# VIT_12s0028g03130, 26S proteasome non-ATPase regulatory subunit 2 homolog, Vitis vinifera

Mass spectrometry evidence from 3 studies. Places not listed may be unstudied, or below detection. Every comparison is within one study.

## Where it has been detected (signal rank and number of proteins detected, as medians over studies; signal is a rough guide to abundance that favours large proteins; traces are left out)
leaf (Vitis vinifera with Grapevine red blotch virus): #370 of 3000 (1 study)
leaf: #440 of 2900 (1 study)
young leaf (Vitis vinifera with Grapevine red blotch virus): #460 of 2400 (1 study)
berry skin: #310 of 1000 (1 study)
young leaf: #480 of 2400 (1 study)
berry skin (Vitis vinifera with Vitis labrusca): #290 of 820 (1 study)
berry skin (Vitis vinifera with Vitis berlandieri with Vitis riparia): #320 of 1000 (1 study)
berry mesocarp: #440 of 1400 (1 study)
leaf petiole (Vitis vinifera with Grapevine red blotch virus): #1300 of 4000 (1 study)
leaf petiole: #1500 of 3900 (1 study)

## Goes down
post-veraison vs pre-veraison [berry mesocarp of Niagara Rosada grapevine]: 2.8× (n=3)
post-veraison vs veraison [berry mesocarp of Niagara Rosada grapevine]: 2.4× (n=3)